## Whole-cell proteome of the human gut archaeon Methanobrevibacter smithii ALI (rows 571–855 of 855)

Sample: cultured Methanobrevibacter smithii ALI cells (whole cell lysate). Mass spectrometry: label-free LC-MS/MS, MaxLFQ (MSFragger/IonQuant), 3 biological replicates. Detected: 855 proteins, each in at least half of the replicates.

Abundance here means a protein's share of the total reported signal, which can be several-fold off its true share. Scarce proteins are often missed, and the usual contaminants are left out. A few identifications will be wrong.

Gene or accession	Name	Abundance (ppm)
GUT_GENOME162009_01118	3-isopropylmalate/3-methylmalate dehydrogenase	210
GUT_GENOME161705_01163	3-methylornithine synthase	210
GUT_GENOME001950_01117	hypothetical protein	210
GUT_GENOME020752_00222	Ketoisovalerate oxidoreductase subunit VorC	210
BK798_04110	Methyltransferase	210
METSMIALI_00778	TldD/PmbA family protein	210
mfnA	Probable L-tyrosine/L-aspartate decarboxylase	210
GUT_GENOME064657_01402	Dihydroxy-acid dehydratase	210
moaC	Probable cyclic pyranopterin monophosphate synthase	210
BK798_01835	Peptidase	210
BK798_06470	GTP-binding protein	210
BK798_06145	Chorismate mutase	210
METSMIF1_02806	B box-type domain-containing protein	210
BK798_07680	PurE domain-containing protein	210
GUT_GENOME161291_01080	ORC1-type DNA replication protein 2	210
thiI	Probable tRNA sulfurtransferase	200
Msm_0950	Molybdopterin biosynthesis protein, MoeA	200
BK798_08135	UDP-N-acetylmuramoylalanine--D-glutamate ligase	200
GUT_GENOME160484_01289	hypothetical protein	200
GUT_GENOME161291_00183	tRNA-2-methylthio-N(6)-dimethylallyladenosine synthase	200
BK798_06755	2-oxoglutarate ferredoxin oxidoreductase subunit gamma	200
Msm_0466	Predicted tRNA-binding protein	200
GUT_GENOME161232_00449	hypothetical protein	200
BK798_08550	Precorrin-3B C(17)-methyltransferase	200
BN522_00029	Methyltransferase FkbM family	200
GUT_GENOME229353_00221	hypothetical protein	200
GUT_GENOME065556_01570	hypothetical protein	200
proS	Proline--tRNA ligase	190
Msm_0945	Hydrogenase expression/formation protein, HypD	190
GUT_GENOME064905_00027	hypothetical protein	190
GUT_GENOME197579_00786	hypothetical protein	190
BK798_06525	Probable porphobilinogen deaminase	190
GUT_GENOME163069_01231	hypothetical protein	190
GUT_GENOME086148_00401	Ribosome-binding ATPase YchF	190
BK798_05900	Transglutaminase	190
Msm_1114	Adhesin-like protein	190
BK798_01020	Ribosome biogenesis/translation initiation ATPase RLI	190
Msm_1500	SsDNA exonuclease, RecJ	190
GUT_GENOME257036_00762	hypothetical protein	190
glmM	Probable phosphoglucosamine mutase	180
BN522_01066	Hydrogenase expression/formation protein HypE	180
BK798_01525	4Fe-4S ferredoxin	180
BK798_02290	SAF domain-containing protein	180
GUT_GENOME001950_00065	hypothetical protein	180
BK798_03090	Uncharacterized protein	180
egsA	Glycerol-1-phosphate dehydrogenase	180
BK798_08585	Sirohydrochlorin cobaltochelatase	180
BK798_07255	Methanogenesis marker 7 protein	180
BK798_00080	Precorrin-2 C(20)-methyltransferase	180
GUT_GENOME078972_00478	hypothetical protein	180
GUT_GENOME238390_00042	hypothetical protein	180
GUT_GENOME010455_00919	Dolichyl-phosphooligosaccharide-protein glycotransferase	180
METSMIF1_03034	L(+)-tartrate dehydratase	180
BK798_04615	Ferredoxin	180
BK798_07750	Uncharacterized protein	180
BK798_00505	Uncharacterized protein	180
BK798_04780	Deoxyhypusine synthase	170
GUT_GENOME162009_00254	hypothetical protein	170
METSMIF1_02801	Polymorphic outer membrane protein repeat (3 repeats)	170
BK798_05515	Serralysin	170
GUT_GENOME161226_01116	Phospho-N-acetylmuramoyl-pentapeptide-transferase	170
BK798_07820	Proteasome assembly chaperone family protein	170
GUT_GENOME103466_01019	hypothetical protein	170
fen	Flap endonuclease 1	170
BK798_03060	Phosphodiesterase	170
Msm_0569	Phosphate transport system regulator-like protein, PhoU	170
GUT_GENOME094686_01652	hypothetical protein	170
uppS	Tritrans,polycis-undecaprenyl-diphosphate synthase (geranylgeranyl-diphosphate specific)	170
hacB	Methanogen homoaconitase small subunit	170
GUT_GENOME212521_00155	hypothetical protein	170
purE	N5-carboxyaminoimidazole ribonucleotide mutase	170
Msm_0300	Peptide/nickel ABC transporter, solute-binding component	170
truB	Probable tRNA pseudouridine synthase B	160
GUT_GENOME071408_01121	Isopentenyl-diphosphate delta-isomerase	160
GUT_GENOME212521_01016	Chaperone protein DnaJ	160
Msm_1539	Sialic acid synthase, NeuB	160
BK798_04600	Uncharacterized protein	160
BK798_06035	Methanogenesis marker protein 6	160
BK798_04580	Nitrogenase iron protein	160
BK798_04925	Nitroreductase	160
BK798_05620	LemA family protein	160
prf1	Peptide chain release factor subunit 1	160
GUT_GENOME033967_01011	Tat-linked quality control protein TatD	160
rpl37ae	Large ribosomal subunit protein eL43	160
BK798_05375	MBL fold metallo-hydrolase	160
Msm_0851	Predicted transcriptional regulator	160
BN522_01317	F420-0:gamma-glutamyl ligase CofE	160
BK798_06600	Precorrin-6x reductase	160
GUT_GENOME048694_01385	hypothetical protein	160
BK798_07265	2-phosphosulfolactate phosphatase	160
GUT_GENOME103466_01376	Coenzyme A disulfide reductase	160
nac	Nascent polypeptide-associated complex protein	150
BK798_01870	V-type ATP synthase subunit H	150
BK798_06880	AraC family transcriptional regulator	150
BK798_05050	uroporphyrinogen-III C-methyltransferase	150
Msm_1417	Ribonuclease R winged-helix domain protein	150
eif6	Translation initiation factor 6	150
GUT_GENOME129791_01031	putative protein	150
Msm_1332	SsDNA-binding protein	150
cbiC	Precorrin-8X methylmutase	150
rfbB	dTDP-glucose 4,6-dehydratase	150
GUT_GENOME143266_00072	4-phosphopantoate--beta-alanine ligase	150
BN522_00704	DUF354 domain-containing protein	150
METSMIF1_02482	Bacterial Ig-like domain-containing protein	150
GUT_GENOME170461_00785	UDP-N-acetylmuramate--L-alanine ligase	150
GUT_GENOME283998_00437	Prefoldin subunit alpha	150
GUT_GENOME110260_00350	Ribosome-binding ATPase YchF	150
metXA	Homoserine O-acetyltransferase	150
GUT_GENOME163007_00730	hypothetical protein	140
GUT_GENOME088914_00767	hypothetical protein	140
GUT_GENOME103408_01879	Ubiquinone/menaquinone biosynthesis C-methyltransferase UbiE	140
GUT_GENOME157820_00961	Diphthine synthase	140
BK798_04420	CRISPR system single-strand-specific deoxyribonuclease Cas10/Csm1 (subtype III-A)	140
BK798_04440	Xanthine permease	140
METSMIALI_00256	Mur ligase middle domain protein	140
lig	DNA ligase	140
Msm_1160	Nitrogenase molybdenum-iron protein, NifD	140
Msm_0550	Protein disulfide-isomerase, thioredoxin-related	140
pdxT	Pyridoxal 5'-phosphate synthase subunit PdxT	140
GUT_GENOME160708_00942	DNA topoisomerase 1	140
BK798_07040	Uncharacterized protein	140
BK798_04355	site-specific DNA-methyltransferase (adenine-specific)	140
GUT_GENOME103665_00784	Sulfhydrogenase 1 subunit gamma	140
Msm_0817	Predicted transcriptional regulator	140
Msm_0553	ATPase, PP-loop superfamily	140
GUT_GENOME094496_01751	hypothetical protein	130
METSMIF1_03434	2,5-diamino-6-ribosylamino-4(3H)-pyrimidinone 5'-phosphate reductase	130
GUT_GENOME093244_01685	Archaeosine synthase	130
GUT_GENOME066320_00081	hypothetical protein	130
Msm_0491	Nicotinate-nucleotide pyrophosphorylase [carboxylating]	130
Msm_1267	Cobalamin biosynthesis protein G, CbiG	120
GUT_GENOME160708_01174	hypothetical protein	120
BK798_08280	UPF0285 protein BK798_08280	120
BK798_00720	Probable S-methyl-5'-thioinosine phosphorylase	120
GUT_GENOME090920_00815	hypothetical protein	120
Msm_0729	Molybdopterin biosynthesis protein, MoeB	120
GUT_GENOME033967_01618	hypothetical protein	120
GUT_GENOME103466_00566	hypothetical protein	120
cofD	2-phospho-L-lactate transferase	120
GUT_GENOME041800_00940	hypothetical protein	120
GUT_GENOME064905_01369	5-dehydro-2-deoxygluconokinase	120
METSMIF1_02506	Adhesin-like protein	120
BK798_07935	Copper-translocating P-type ATPase	120
BK798_04360	type I site-specific deoxyribonuclease	120
nadK	NAD kinase	120
BK798_05790	RNA-binding protein	120
BK798_05970	Uncharacterized protein	120
GUT_GENOME041778_00084	hypothetical protein	120
BK798_02515	NADH-quinone oxidoreductase subunit D domain-containing protein	120
GUT_GENOME190363_01193	DNA primase	120
GUT_GENOME269576_00355	putative protein	110
mvk	Mevalonate kinase	110
Msm_0398	uracil phosphoribosyltransferase	110
Msm_0170	CRISPR-associated endoribonuclease	110
BK798_06595	P-type Ca(2+) transporter	110
Msm_0481	TfuA-like protein	110
cobQ	Probable cobyric acid synthase	110
GUT_GENOME048709_01311	hypothetical protein	110
BK798_08095	ATPase	110
GUT_GENOME269779_01231	hypothetical protein	110
BK798_07605	Potassium transporter TrkA	110
uvrB	UvrABC system protein B	110
GUT_GENOME092846_00047	putative membrane-bound hydrogenase subunit mbhJ	110
GUT_GENOME048397_01101	hypothetical protein	110
GUT_GENOME174711_00440	hypothetical protein	110
GUT_GENOME160251_00946	hypothetical protein	110
cbiA	Cobyrinate a,c-diamide synthase	110
Msm_0638	Cell wall biosynthesis protein, UDP-glycosyltransferase family	110
BK798_05530	Isopentenyl phosphate kinase	100
METSMIF1_02477	Glycosyltransferase, group 2 family protein	100
BK798_01950	H/ACA RNA-protein complex component Gar1	100
rnz	Ribonuclease Z	100
GUT_GENOME104278_01138	hypothetical protein	100
BK798_02880	O-acetylhomoserine aminocarboxypropyltransferase	100
BN522_01146	Homoserine O-acetyltransferase	100
GUT_GENOME064289_00839	L-threonine 3-dehydrogenase	100
GUT_GENOME051178_00489	hypothetical protein	100
GUT_GENOME249124_01236	2-C-methyl-D-erythritol 4-phosphate cytidylyltransferase	100
GUT_GENOME021825_00222	hypothetical protein	99
GUT_GENOME052135_01048	Adenine deaminase	99
BK798_04950	Archaeal Lon protease	97
BK798_07355	DNA polymerase	96
GUT_GENOME066393_01516	hypothetical protein	96
uvrA	UvrABC system protein A	96
pyrD	Dihydroorotate dehydrogenase	96
hisA	1-(5-phosphoribosyl)-5-[(5-phosphoribosylamino)methylideneamino] imidazole-4-carboxamide isomerase	96
GUT_GENOME052752_00259	hypothetical protein	95
Msm_0946	Phosphoglycolate phosphatase	95
BK798_02155	Phosphohydrolase	94
BK798_06185	tRNA uridine(34) 5-carboxymethylaminomethyl modification radical SAM/GNAT enzyme Elp3	94
Msm_0994	Predicted nucleotidyltransferase	94
Msm_0779	UPF0173 metal-dependent hydrolase Msm_0779	92
GUT_GENOME062449_00932	hypothetical protein	91
Msm_1438	MEMO1 family protein Msm_1438	91
GUT_GENOME174811_00714	hypothetical protein	90
BK798_05160	Glycerol-3-phosphate dehydrogenase	90
GUT_GENOME005651_01529	hypothetical protein	90
GUT_GENOME103665_01779	hypothetical protein	90
BK798_05355	ATP--dephospho-CoA triphosphoribosyl transferase CitG	90
GUT_GENOME012531_01281	2-phospho-L-lactate guanylyltransferase	89
GUT_GENOME258262_00238	ATP-dependent DNA helicase Rep	89
GUT_GENOME048293_00436	hypothetical protein	89
surE	5'-nucleotidase SurE	88
GUT_GENOME089958_00494	hypothetical protein	87
GUT_GENOME064657_00890	hypothetical protein	87
GUT_GENOME132205_00473	hypothetical protein	86
BK798_05655	DUF106 domain-containing protein	85
METSMIALI_00860	Putative nickel insertion protein	85
GUT_GENOME254183_00283	hypothetical protein	85
argB	Acetylglutamate kinase	85
BK798_02115	Indolepyruvate oxidoreductase subunit IorB	85
GUT_GENOME218725_00479	DNA polymerase II large subunit	84
GUT_GENOME218725_00191	hypothetical protein	83
BK798_08045	SAM-dependent methyltransferase	83
Msm_1154	Metal-dependent amidohydrolase	82
Msm_1026	Hemolysin-related protein, transporter-associated family, TlyC	82
Msm_0199	VapC9 PIN-like domain-containing protein	82
GUT_GENOME026035_00688	tRNA-5-methyluridine(54) 2-sulfurtransferase	81
BN522_01162	YcaO domain-containing protein	80
GUT_GENOME197579_00756	Ribonuclease 3	80
METSMIF1_02476	Glycosyltransferase, group 2 family protein	79
BK798_00120	2-(3-amino-3-carboxypropyl)histidine synthase	79
Msm_0853	UDP-N-acetylglucosamine 2-epimerase, WecB	79
Msm_0374	Long-chain fatty-acid-CoA ligase (AMP-forming), CaiC	79
GUT_GENOME129791_00449	FeMo cofactor biosynthesis protein NifB	78
GUT_GENOME282407_00894	Kynurenine formamidase	77
Msm_0361	Carbamoyl-phosphate synthase	77
GUT_GENOME188920_01585	hypothetical protein	77
hemA	Glutamyl-tRNA reductase	76
METSMIF1_02490	Glycosyltransferase, group 2 family protein	75
rpo6	DNA-directed RNA polymerase subunit Rpo6	74
nnrE	Bifunctional NAD(P)H-hydrate repair enzyme	74
Msm_1499	Predicted transcriptional regulator	73
GUT_GENOME143257_00244	hypothetical protein	72
Msm_1726	Conserved hypothetical membrane protein Msm_1726	72
GUT_GENOME163051_00718	hypothetical protein	72
GUT_GENOME115814_00324	hypothetical protein	72
GUT_GENOME164099_00749	hypothetical protein	70
BK798_07845	DNA replication factor GINS	70
GUT_GENOME143185_00679	hypothetical protein	69
Msm_0540	Predicted transcriptional regulator	67
BK798_05255	RNA helicase	66
GUT_GENOME092846_00783	hypothetical protein	64
METSMIF1_03531	Adhesin-like protein	63
BK798_01140	Adhesin	62
BK798_00800	Peptide transporter	62
METSMIF1_02805	Putative cytidyltransferase-related C-terminal region domain-containing protein	62
GUT_GENOME006755_00926	hypothetical protein	61
GUT_GENOME280155_01193	hypothetical protein	61
BK798_02575	Nickel ABC transporter substrate-binding protein	61
GUT_GENOME068080_00576	hypothetical protein	61
GUT_GENOME092034_01330	hypothetical protein	61
rsmA	Probable ribosomal RNA small subunit methyltransferase A	60
BK798_02520	Ferredoxin	59
hisG	ATP phosphoribosyltransferase	58
METSMIALI_00321	Polymorphic outer membrane protein repeat (3 repeats)	57
ubiX	Flavin prenyltransferase UbiX	57
GUT_GENOME255514_01364	UDP-N-acetylglucosamine--dolichyl-phosphate N-acetylglucosaminyltransferase	56
BN522_01025	Glycerol-3-phosphate dehydrogenase (NAD(P)(+))	56
GUT_GENOME143265_01229	ATP-dependent RNA helicase DbpA	56
trm1	tRNA (guanine(26)-N(2))-dimethyltransferase	55
Msm_0472	Xaa-Pro aminopeptidase	54
GUT_GENOME117833_01335	hypothetical protein	53
GUT_GENOME041810_00385	hypothetical protein	53
Msm_0266	Adhesin-like protein	53
BK798_07250	Methanogenesis marker radical SAM protein	52
BK798_02100	RNA methyltransferase	51
GUT_GENOME196478_01147	Dihydroorotate dehydrogenase	50
BK798_07460	NADH dehydrogenase	50
GUT_GENOME267347_00905	Thymidylate kinase	49
GUT_GENOME148248_00880	5-methyltetrahydropteroyltriglutamate--homocysteine methyltransferase	48
GUT_GENOME196478_00044	Imidazole glycerol phosphate synthase subunit HisF	47
BK798_03605	DNA 3'-5' helicase	45
METSMIALI_00307	Transposase (putative) YhgA-like domain-containing protein	44
BK798_01710	YcaO domain-containing protein	43
GUT_GENOME006755_00328	hypothetical protein	41
taw1	S-adenosyl-L-methionine-dependent tRNA 4-demethylwyosine synthase	40
BK798_01210	Phosphate-binding protein	39
GUT_GENOME062449_01160	Methionine aminopeptidase	38
METSMIALI_01401	Helicase C-terminal domain protein	38
GUT_GENOME161886_01066	Dihydromethanopterin reductase (acceptor)	38
BK798_01095	Ferrous iron transport protein B	37
BK798_01845	Citryl-CoA lyase	37
GUT_GENOME193632_01211	Ribosomal RNA large subunit methyltransferase E	36
Msm_0059	SAM-dependent methyltransferase	34